**Os05g0169000 (Thioredoxin H4-2), Oryza sativa**

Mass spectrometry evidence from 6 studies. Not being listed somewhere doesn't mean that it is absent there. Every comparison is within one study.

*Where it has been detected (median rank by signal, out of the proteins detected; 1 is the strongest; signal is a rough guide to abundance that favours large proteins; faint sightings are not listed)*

  shoot (Oryza sativa with Rhizoctonia solani) [#1900 of 4300 (1 study)]
  shoot [#2000 of 4300 (1 study)]
  leaf (Oryza sativa with Magnaporthe oryzae) [#1600 of 2300 (1 study)]
  leaf [#3500 of 6200 (5 studies, 830 to 6800)]
  seed [#3600 of 6000 (1 study)]

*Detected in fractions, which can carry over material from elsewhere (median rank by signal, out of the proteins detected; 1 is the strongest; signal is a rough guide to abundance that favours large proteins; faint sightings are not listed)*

  shoot, extracellular vesicles [#320 of 3900 (1 study)]
  shoot, extracellular vesicles (Oryza sativa with Rhizoctonia solani) [#420 of 3300 (1 study)]